AGE1 ADP-ribosylation factor GTPase-activating protein effector protein 1 in Saccharomyces cerevisiae

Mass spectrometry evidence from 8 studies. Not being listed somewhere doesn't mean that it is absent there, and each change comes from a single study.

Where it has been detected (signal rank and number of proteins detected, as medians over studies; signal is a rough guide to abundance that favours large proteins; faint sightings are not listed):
  cultured cells: rank 3000 of 4400 (4 studies, 2800 to 3100)

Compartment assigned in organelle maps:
  cytosol: yeast cells

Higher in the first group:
  8 mM DTT (2 h) vs untreated [whole-cell homogenate of Saccharomyces cerevisiae (strain SSY122) cells grown in SCD medium]: quantified only in DTT (n=3)

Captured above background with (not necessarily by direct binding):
  TurboID-V5-Rts3 vs TurboID-V5-Envy [streptavidin pull-downs from biotin-labelled Saccharomyces cerevisiae cells treated with rapamycin (200 ng/ml, 30 min)]: 2.1-fold (n=3)

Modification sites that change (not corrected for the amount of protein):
  S450 phosphorylation (Q04412): starvation vs exponential growth [Saccharomyces cerevisiae BY4741 cells]: 5.3-fold lower (n=2)
  S463 phosphorylation (Q04412): rim15 deletion vs wild type, both treated with rapamycin for 1 h [Saccharomyces cerevisiae cells grown in synthetic dextrose complete medium]: 2.2-fold higher (n=3)
  S463 phosphorylation (Q04412): rapamycin for 1 h vs untreated, in npr1 deletion cells [Saccharomyces cerevisiae cells grown in synthetic dextrose complete medium]: 1.6-fold higher (n=3)